== Proteins in ENRICH-iST-enriched blood plasma of Sprague-Dawley rats (1 to 389 of 5449) ==

Blood plasma from Sprague-Dawley rats, which serve as non-diabetic controls here, was processed with ENRICH-iST before data-independent acquisition mass spectrometry. ENRICH-iST uses a physicochemical enrichment step that reduces the dominance of the most abundant plasma proteins, so that less abundant proteins can be detected.

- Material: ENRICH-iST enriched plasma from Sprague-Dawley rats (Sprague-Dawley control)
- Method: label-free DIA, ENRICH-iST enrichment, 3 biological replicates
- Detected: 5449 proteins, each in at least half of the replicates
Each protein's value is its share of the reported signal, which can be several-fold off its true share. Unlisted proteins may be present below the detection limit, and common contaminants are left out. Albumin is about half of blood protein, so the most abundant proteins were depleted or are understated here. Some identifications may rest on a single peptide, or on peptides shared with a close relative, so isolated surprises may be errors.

symbol	abundance (ppm)
Itih4	47000
C9	41000
Plg	37000
Apoe	36000
Alb	35000
Hpx	34000
Igh-1a	32000
Gsn	31000
Gpx3	26000
Fga	25000
Serpinf1	18000
Apoc2	18000
Apoh	17000
C3	17000
Igg-2a	17000
Serpina3n	16000
Apoa4	14000
A1i3	13000
Ahsg	13000
Tf	11000
Serpina1	11000
Fgb	10000
Apoa1	9400
Hrg	9300
Thbs1	7900
Gapdh	7700
A1m	7200
ENSRNOG00000064589	6800
Serpina4	6400
Tln1	6000
Mug1	5700
Ttr	5300
Rbp4	5100
Vtn	4900
Cfi	4700
Flna	4500
Cpb2	4400
Tuba4a	4300
Azgp1	4300
Myh9	4200
Kng1	4200
Clu	4100
Serpinc1	3700
AABR07021573.2	3700
Serpina3l	3700
Myl6	3500
F2	3500
Serpinf2	3400
Afm	3100
Serping1	3000
C4	2900
F12	2800
Fgg	2800
Itga2b	2700
Cp	2700
Ecm1	2700
Serpina3k	2500
P20759	2500
Treml1	2400
Fetub	2400
Apoa2	2400
Tagln2	2300
Fn1	2300
Itgb3	2200
Tubb4b	2200
B2m	2200
Hp	2200
Tpm4	2100
Loxl1	2000
Gp1ba	1900
Klkb1	1800
Vcl	1800
Pf4	1800
Map1	1800
Crp	1700
Itih3	1600
AABR07060872.1	1500
Atp5f1b	1500
Kif2a	1500
C6	1400
Rlc-a	1400
Igkvl-ps6	1400
P20762	1400
Agt	1400
Pdlim1	1300
Hgfac	1300
Bin2	1300
Man1a1	1300
ENSRNOG00000065690	1300
Itih1	1200
ENSRNOG00000068381	1200
Ambp	1200
Cap1	1200
Tuba1c	1200
Ces1c	1200
Tubb5	1100
Tmsb4x	1100
Tmod1	1100
Rab11b	1100
Gc	1100
Plek	1100
Hspa5	1100
Slc2a3	1100
Serpind1	1100
Cd9	1000
Clec3b	1000
Rac1	980
Itih2	980
Apom	940
Stom	940
Tpm3	940
Cavin2	940
Flnc	930
Cpq	920
Pdia6	900
Apob	890
Tubb1	890
C8a	880
C2	880
Rap1b	870
F5	850
Cfl1	830
Mpig6b	830
Ywhae	830
Col1a1	830
Pdia3	830
ENSRNOG00000063148	820
Inhca	820
Tubb2a	810
Rab27b	780
Vwf	780
Cpn2	770
Cfh	750
ENSRNOG00000065952	750
AC098459.1	730
Hspe1	730
Cfhr1	710
Mst1	710
Apcs	710
Zyx	710
ENSRNOG00000062475	710
Canx	700
ENSRNOG00000062915	700
Cald1	670
ENSRNOG00000066904	670
Skap2	660
ENSRNOG00000068610	660
Cnn2	660
Igfbp5	660
Timp3	650
Capns1	650
Apon	640
Eif5a	640
Eno1	640
Serpina3m	640
Fcer1g	630
Pfn1	630
F10	620
Pkm	620
Serpina6	600
Mug2	600
Mmrn1	600
Arhgdia	600
Prg4	600
Cttn	590
Fbln1	580
S100a4	570
ENSRNOG00000066892	570
Fermt3	560
Cpamd8	560
Pdlim7	560
Vasp	550
F11	550
Gpld1	540
C8b	540
Lasp1	540
ENSRNOG00000069088	530
Ldha	530
Igfbp3	530
ENSRNOG00000066380	530
Myl9	520
Lcp2	520
Cst3	510
LOC679594	510
Oaf	510
Hspa8	500
F9	500
Cpn1	490
Rtn4	490
Apoc1	490
Dnm2	470
Gp5	470
ENSRNOG00000068865	470
ENSRNOG00000062392	460
C4b	460
ENSRNOG00000064086	450
Apoc4	450
Slc25a4	450
Cox5a	440
Tgfb1	440
Rsu1	440
Csrp1	430
Ywhaz	420
Cox5b	420
Mapre2	410
Coro1a	410
Fyb1	400
Rab1A	400
Hspa2	400
Pcsk9	400
ENSRNOG00000071152	400
Rasgrp2	400
Pgk1	400
Myh10	390
Lum	390
ENSRNOG00000065564	390
Lrg1	390
Atp2a3	390
Atp5f1a	390
Hbb	390
Apoc3	390
Smpdl3b	380
Col1a2	370
Mt-atp8	370
Hspd1	370
Atp5f1d	370
Prkca	370
Calm1/Calm2/Calm3	360
Itgav	360
P16391	350
C5	350
F13b	350
Clic4	340
Lnpk	340
Ppib	340
Rab7a	340
Ndufa4	330
Mtmr12	330
Tmod3	330
Sptan1	330
Ube2v2	330
Pon1	330
Dstn	330
Tgfbi	330
Ptpn11	330
Evi2b	330
Cfhr4	330
Qsox1	330
ENSRNOG00000063659	330
Itgb1	330
Stim1	320
Proc	320
Ltbp1	320
Cfhr2	320
Prdx1	320
Rap2b	320
Cd226	310
Serpinb10	310
Igh-6-ps1	310
Actb/Actg1	310
Slc14a1	310
ENSRNOG00000063549	310
Bcap31	310
Gp9	310
Capn1	300
Lyn	300
ENSRNOG00000071026	300
Actn1	300
Hsp90b1	300
Arl6ip5	300
Fgl1	300
LOC100365438	300
Calr	290
Pdia4	290
Ilk	290
Ptprj	290
Cd48	290
ENSRNOG00000064181	290
ENSRNOG00000067934	290
Fgl2	290
Src	280
Col6a1	280
P02761	280
Esyt1	280
Serpina11	280
Pros1	280
Capn2	280
Sytl4	280
Dennd10	280
Pcbp1	280
Capza2	280
Hsp90ab1	280
ENSRNOG00000065855	270
Tpm1	270
C1qc	270
Ywhah	270
Arf5	270
Rasa3	270
Msn	270
Gnai2	260
Mapre1	260
Endod1	260
Capza1	250
Itga6	250
Hba1	250
Efhd2	250
Rnase4	250
Postn	250
Rab27a	250
Atp5me	250
Pls1	250
Mdh2	250
Ptgs1	250
Stx11	250
Parvb	240
Lbp	240
Clic1	240
Cmpk1	240
Scamp5	240
Sod3	240
Sar1b	230
Arpc4	230
Serpina10	230
Ehd3	230
Gdi2	230
Itgax	230
Pds5b	230
Septin7	230
Ppif	230
Nherf1	230
Lgalsl	230
Lman2	230
Gnaq	220
Hk1	220
ENSRNOG00000064207	220
Slc25a5	220
Mbl1	220
ENSRNOG00000068499	220
C1s	220
Cox6c2	220
Mbl2	220
Emp3	220
Ceacam1	220
Cox4i1	220
C4bpa	220
Lamp1	220
Hpse	210
ENSRNOG00000065040	210
Igfals	210
Pglyrp2	210
Gnb4	210
Myh14	210
Stip1	210
Tmed9	210
F13a1	210
Cltc	210
Apoa5	210
Napa	210
Dbnl	210
Uqcrc1	210
Prdx3	210
Pak2	210
Mmp2	210
Anxa7	210
Ctla2a	200
Cd44	200
Clta	200
Col6a3	200
AC109901.2	200
AABR07065782.1	200
Cd93	200
Tkt	200
Irag1	200
Erbin	200
Tuba8	200
ENSRNOG00000070192	200
Orm1	200
Cracd	200
Wdr1	190
Sptbn1	190
Capzb	190
Ssr1	190
Btk	190
Gng5	190
Rab8b	190
ENSRNOG00000064806	190
Septin2	190
Gnaz	190
Pip4k2a	190

Classic plasma proteins lead the list: inter-alpha-trypsin inhibitor heavy chain 4, complement C9, plasminogen, apolipoprotein E and hemopexin. Albumin ranks below several of these, which reflects the enrichment step. Thrombospondin 1, talin 1, filamin A and myosin-9 point to platelet-derived material in the preparation.